# Trp-Lys

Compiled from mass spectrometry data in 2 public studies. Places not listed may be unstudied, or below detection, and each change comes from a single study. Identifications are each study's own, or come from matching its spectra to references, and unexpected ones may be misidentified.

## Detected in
- cecal contents (Mus musculus)	1 study
- cecal contents (Mus musculus with Eggerthella lenta)	1 study
- large intestine contents (Mus musculus)	1 study
- large intestine contents (Mus musculus with Eggerthella lenta)	1 study
- small intestine contents (Mus musculus)	1 study
- small intestine contents (Mus musculus with Eggerthella lenta)	1 study
- small intestine lumen (microbial community with Homo sapiens)	1 study
- stool (microbial community with Homo sapiens)	1 study